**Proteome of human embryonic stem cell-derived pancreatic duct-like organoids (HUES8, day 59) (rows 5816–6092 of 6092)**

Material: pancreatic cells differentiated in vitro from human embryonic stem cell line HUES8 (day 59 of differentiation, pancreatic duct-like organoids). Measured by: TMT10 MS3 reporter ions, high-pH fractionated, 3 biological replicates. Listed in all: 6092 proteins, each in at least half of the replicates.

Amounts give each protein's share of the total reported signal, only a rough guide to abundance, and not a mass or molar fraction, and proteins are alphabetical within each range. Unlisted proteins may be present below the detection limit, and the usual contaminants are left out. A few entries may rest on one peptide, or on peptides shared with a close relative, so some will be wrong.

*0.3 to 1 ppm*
gene	protein
ABCC10	ATP-binding cassette sub-family C member 10
ACE2	Angiotensin-converting enzyme 2
AGGF1	Angiogenic factor with G patch and FHA domains 1
AKAP11	A-kinase anchor protein 11
ALKBH7	Alpha-ketoglutarate-dependent dioxygenase alkB homolog 7, mitochondrial
AMBRA1	Activating molecule in BECN1-regulated autophagy protein 1
ANGEL1	Protein angel homolog 1
APBA3	Amyloid-beta A4 precursor protein-binding family A member 3
APC	Adenomatous polyposis coli protein
ARRDC1	Arrestin domain-containing protein 1
ASXL2	Putative Polycomb group protein ASXL2
ATAD3B	ATPase family AAA domain-containing protein 3B
ATG2B	Autophagy-related protein 2 homolog B
ATG9A	Autophagy-related protein 9A
ATP11A	Phospholipid-transporting ATPase IH
ATR	Serine/threonine-protein kinase ATR
B9D1	B9 domain-containing protein 1
BICD1	Protein bicaudal D homolog 1
BLOC1S6	Biogenesis of lysosome-related organelles complex 1 subunit 6
BTN2A1	Butyrophilin subfamily 2 member A1
C9orf72	Guanine nucleotide exchange factor C9orf72
CAMK1	Calcium/calmodulin-dependent protein kinase type 1
CCDC174	Coiled-coil domain-containing protein 174
CCND2	G1/S-specific cyclin-D2
CDK5RAP1	Mitochondrial tRNA methylthiotransferase CDK5RAP1
CEACAM7	Cell adhesion molecule CEACAM7
CEP135	Centrosomal protein of 135 kDa
CEP97	Centrosomal protein of 97 kDa
CINP	Cyclin-dependent kinase 2-interacting protein
CIZ1	Cip1-interacting zinc finger protein
CLK3	Dual specificity protein kinase CLK3
COL5A1	Collagen alpha-1(V) chain
COLEC12	Collectin-12
CP	Ceruloplasmin
CPNE2	Copine-2
CTIF	CBP80/20-dependent translation initiation factor
CYP26A1	Cytochrome P450 26A1
CYP27A1	Sterol 26-hydroxylase, mitochondrial
DCUN1D3	DCN1-like protein 3
DFFB	DNA fragmentation factor subunit beta
DGKQ	Diacylglycerol kinase theta
DMXL2	DmX-like protein 2
DTWD2	tRNA-uridine aminocarboxypropyltransferase 2
DUSP11	RNA/RNP complex-1-interacting phosphatase
E2F3	Transcription factor E2F3
EHD3	EH domain-containing protein 3
F3	Tissue factor
FAM118A	Protein FAM118A
FAM64A	
FAM65A	
FAM84A	
FBP1	Fructose-1,6-bisphosphatase 1
FBXL12	F-box/LRR-repeat protein 12
FOXO1	Forkhead box protein O1
GBA2	Non-lysosomal glucosylceramidase
GDAP2	Ganglioside-induced differentiation-associated protein 2
GLB1L2	Beta-galactosidase-1-like protein 2
GLMP	Glycosylated lysosomal membrane protein
GMIP	GEM-interacting protein
GPR75-ASB3	
GTPBP3	5-taurinomethyluridine-[tRNA] synthase subunit GTPB3, mitochondrial
HACE1	E3 ubiquitin-protein ligase HACE1
HAUS5	HAUS augmin-like complex subunit 5
HAUS7	HAUS augmin-like complex subunit 7
HIGD1A	HIG1 domain family member 1A, mitochondrial
HPDL	4-hydroxyphenylpyruvate dioxygenase-like protein
IFIT5	Interferon-induced protein with tetratricopeptide repeats 5
IFT57	Intraflagellar transport protein 57 homolog
IGSF3	Immunoglobulin superfamily member 3
IL17RA	Interleukin-17 receptor A
IRF9	Interferon regulatory factor 9
ITGB8	Integrin beta-8
KANSL2	KAT8 regulatory NSL complex subunit 2
KBTBD4	Kelch repeat and BTB domain-containing protein 4
KIF18A	Kinesin-like protein KIF18A
KMT2B	Histone-lysine N-methyltransferase 2B
KPTN	KICSTOR complex protein kaptin
LAMA4	Laminin subunit alpha-4
LPCAT4	Lysophospholipid acyltransferase LPCAT4
MAF1	Repressor of RNA polymerase III transcription MAF1 homolog
MAPK12	Mitogen-activated protein kinase 12
MARC2	
MED11	Mediator of RNA polymerase II transcription subunit 11
MED21	Mediator of RNA polymerase II transcription subunit 21
METTL18	Histidine protein methyltransferase 1 homolog
MFHAS1	Malignant fibrous histiocytoma-amplified sequence 1
MOSPD2	Motile sperm domain-containing protein 2
MPC2	Mitochondrial pyruvate carrier 2
MRM1	rRNA methyltransferase 1, mitochondrial
MTF2	Metal-response element-binding transcription factor 2
MTM1	Myotubularin
MTMR10	Myotubularin-related protein 10
MYO19	Unconventional myosin-XIX
NCKAP5L	Nck-associated protein 5-like
NEK1	Serine/threonine-protein kinase Nek1
NEURL4	Neuralized-like protein 4
NSMAF	Protein FAN
NXT2	NTF2-related export protein 2
OTUD5	OTU domain-containing protein 5
PAPOLG	Poly(A) polymerase gamma
PDCD2	Programmed cell death protein 2
PIK3CB	Phosphatidylinositol 4,5-bisphosphate 3-kinase catalytic subunit beta isoform
PINX1	PIN2/TERF1-interacting telomerase inhibitor 1
PIP5K1C	Phosphatidylinositol 4-phosphate 5-kinase type-1 gamma
PLA2G4A	Cytosolic phospholipase A2
POLRMT	DNA-directed RNA polymerase, mitochondrial
POMK	Protein O-mannose kinase
PPCDC	Phosphopantothenoylcysteine decarboxylase
PPP2R3A	Serine/threonine-protein phosphatase 2A regulatory subunit B'' subunit alpha
PRKAA2	5'-AMP-activated protein kinase catalytic subunit alpha-2
PRKAR1B	cAMP-dependent protein kinase type I-beta regulatory subunit
PRKRIR	
PTOV1	Prostate tumor-overexpressed gene 1 protein
PTPRS	Receptor-type tyrosine-protein phosphatase S
RAB17	Ras-related protein Rab-17
RAB31	Ras-related protein Rab-31
RAD54L2	Helicase ARIP4
RAP1GAP	Rap1 GTPase-activating protein 1
RAP2A	Ras-related protein Rap-2a
RAPH1	Ras-associated and pleckstrin homology domains-containing protein 1
RGP1	RAB6A-GEF complex partner protein 2
RLF	Zinc finger protein Rlf
RNF168	E3 ubiquitin-protein ligase RNF168
RPL22L1	Ribosomal protein eL22-like
RPP21	Ribonuclease P protein subunit p21
RPS6KA4	Ribosomal protein S6 kinase alpha-4
RSPRY1	RING finger and SPRY domain-containing protein 1
SERPINI1	Neuroserpin
SHISA2	Protein shisa-2 homolog
SIK2	Serine/threonine-protein kinase SIK2
SKA3	Spindle and kinetochore-associated protein 3
SLC1A1	Excitatory amino acid transporter 3
SLC1A3	Excitatory amino acid transporter 1
SLC33A1	Acetyl-coenzyme A transporter 1
SLC36A1	Proton-coupled amino acid transporter 1
SMARCD3	SWI/SNF-related matrix-associated actin-dependent regulator of chromatin subfamily D member 3
SMG6	Telomerase-binding protein EST1A
SNRNP35	U11/U12 small nuclear ribonucleoprotein 35 kDa protein
SNX25	Sorting nexin-25
SOGA1	
SPG11	Spatacsin
TAF1	Transcription initiation factor TFIID subunit 1
TAF13	Transcription initiation factor TFIID subunit 13
TBC1D25	TBC1 domain family member 25
TGFB1I1	Transforming growth factor beta-1-induced transcript 1 protein
TMCO3	Transmembrane and coiled-coil domain-containing protein 3
TMCO6	Transmembrane and coiled-coil domain-containing protein 6
TMEM131	Transmembrane protein 131
TMEM167A	Protein kish-A
TMEM41A	Transmembrane protein 41A
TMOD1	Tropomodulin-1
TNC	Tenascin
TNFRSF21	Tumor necrosis factor receptor superfamily member 21
TOP3A	DNA topoisomerase 3-alpha
TRIM36	E3 ubiquitin-protein ligase TRIM36
TRIM65	E3 ubiquitin-protein ligase TRIM65
TRUB2	Pseudouridylate synthase TRUB2, mitochondrial
TSPAN31	Tetraspanin-31
TSPYL1	Testis-specific Y-encoded-like protein 1
TYMS	Thymidylate synthase
USF2	Upstream stimulatory factor 2
USP40	Ubiquitin carboxyl-terminal hydrolase 40
VANGL1	Vang-like protein 1
VLDLR	Very low-density lipoprotein receptor
VMP1	Vacuole membrane protein 1
WDR34	
WDR35	WD repeat-containing protein 35
WDR7	WD repeat-containing protein 7
ZBTB7A	Zinc finger and BTB domain-containing protein 7A
ZDHHC17	Palmitoyltransferase ZDHHC17
ZMYM1	Zinc finger MYM-type protein 1
ZNF131	Zinc finger protein 131
ZNF414	Zinc finger protein 414

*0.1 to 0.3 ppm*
gene_name	description
ABCD4	Lysosomal cobalamin transporter ABCD4
ARHGAP28	Rho GTPase-activating protein 28
ARMC5	Armadillo repeat-containing protein 5
ASB6	Ankyrin repeat and SOCS box protein 6
BBS1	BBSome complex member BBS1
BRWD3	Bromodomain and WD repeat-containing protein 3
CA3	Carbonic anhydrase 3
CAND2	Cullin-associated NEDD8-dissociated protein 2
CDC25C	M-phase inducer phosphatase 3
CDK14	Cyclin-dependent kinase 14
CDK18	Cyclin-dependent kinase 18
CDY1	Testis-specific chromodomain protein Y 1
CHST12	Carbohydrate sulfotransferase 12
CNNM2	Metal transporter CNNM2
CPNE8	Copine-8
CUEDC1	CUE domain-containing protein 1
CYLD	Ubiquitin carboxyl-terminal hydrolase CYLD
DALRD3	DALR anticodon-binding domain-containing protein 3
DNM1	Dynamin-1
EHD2	EH domain-containing protein 2
ENTPD4	Ectonucleoside triphosphate diphosphohydrolase 4
ETV6	Transcription factor ETV6
FAM193B	Protein FAM193B
FAM89A	Protein FAM89A
FEM1A	Protein fem-1 homolog A
FUOM	Fucose mutarotase
GABARAPL1	Gamma-aminobutyric acid receptor-associated protein-like 1
GAREM	
GPN3	GPN-loop GTPase 3
GRB14	Growth factor receptor-bound protein 14
GSG2	
HERC5	E3 ISG15--protein ligase HERC5
HIGD2A	HIG1 domain family member 2A, mitochondrial
HLA-B	HLA class I histocompatibility antigen, B alpha chain
IFT88	Intraflagellar transport protein 88 homolog
IMMP2L	Mitochondrial inner membrane protease subunit 2
INO80	Chromatin-remodeling ATPase INO80
JARID2	Protein Jumonji
JMJD4	2-oxoglutarate and iron-dependent oxygenase JMJD4
KATNAL1	Katanin p60 ATPase-containing subunit A-like 1
KBTBD2	Kelch repeat and BTB domain-containing protein 2
KIRREL	
KLHDC8B	Kelch domain-containing protein 8B
LGR4	Leucine-rich repeat-containing G-protein coupled receptor 4
LIMK2	LIM domain kinase 2
LRRC58	Leucine-rich repeat-containing protein 58
MIS18A	Protein Mis18-alpha
MTRF1L	Peptide chain release factor 1-like, mitochondrial
MTSS1L	
NAT1	Arylamine N-acetyltransferase 1
NCCRP1	F-box only protein 50
NCOA3	Nuclear receptor coactivator 3
OGFOD2	2-oxoglutarate and iron-dependent oxygenase domain-containing protein 2
ORAOV1	
OSBPL7	Oxysterol-binding protein-related protein 7
PALD1	Paladin
PCGF5	Polycomb group RING finger protein 5
PIGN	GPI ethanolamine phosphate transferase 1
PIGQ	Phosphatidylinositol N-acetylglucosaminyltransferase subunit Q
PIK3C2B	Phosphatidylinositol 4-phosphate 3-kinase C2 domain-containing subunit beta
PLCE1	1-phosphatidylinositol 4,5-bisphosphate phosphodiesterase epsilon-1
PLTP	Phospholipid transfer protein
POLG2	DNA polymerase subunit gamma-2
PREX1	Phosphatidylinositol 3,4,5-trisphosphate-dependent Rac exchanger 1 protein
PRMT7	Protein arginine N-methyltransferase 7
PTGIS	Prostacyclin synthase
PXK	PX domain-containing protein kinase-like protein
RFX3	Transcription factor RFX3
RIC1	Guanine nucleotide exchange factor subunit RIC1
RNASEL	2-5A-dependent ribonuclease
ROGDI	Protein rogdi homolog
SENP2	Sentrin-specific protease 2
SERPINA3	Alpha-1-antichymotrypsin
SHPRH	E3 ubiquitin-protein ligase SHPRH
SLFN13	Schlafen family member 13
SNX15	Sorting nexin-15
STYX	Serine/threonine/tyrosine-interacting protein
TIMELESS	Protein timeless homolog
TINF2	TERF1-interacting nuclear factor 2
TOR4A	Torsin-4A
TPGS1	Tubulin polyglutamylase complex subunit 1
TTC28	Tetratricopeptide repeat protein 28
TTC39A	Tetratricopeptide repeat protein 39A
ULK1	Serine/threonine-protein kinase ULK1
USP42	Ubiquitin carboxyl-terminal hydrolase 42
WDR25	WD repeat-containing protein 25
WTIP	Wilms tumor protein 1-interacting protein
WWC3	Protein WWC3
YY1AP1	YY1-associated protein 1
ZER1	Protein zer-1 homolog

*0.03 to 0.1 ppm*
gene_name	name
C7orf43	
CRY2	Cryptochrome-2
DOPEY1	
FLCN	Folliculin
HRC	Sarcoplasmic reticulum histidine-rich calcium-binding protein
ICE1	Little elongation complex subunit 1
MAP3K2	Mitogen-activated protein kinase kinase kinase 2
MPP2	MAGUK p55 subfamily member 2
PLEKHO2	Pleckstrin homology domain-containing family O member 2
ROBO1	Roundabout homolog 1
SETD9	SET domain-containing protein 9
SPA17	Sperm surface protein Sp17
SYDE1	Rho GTPase-activating protein SYDE1

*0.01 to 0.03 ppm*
gene_name	protein
PIPOX	Peroxisomal sarcosine oxidase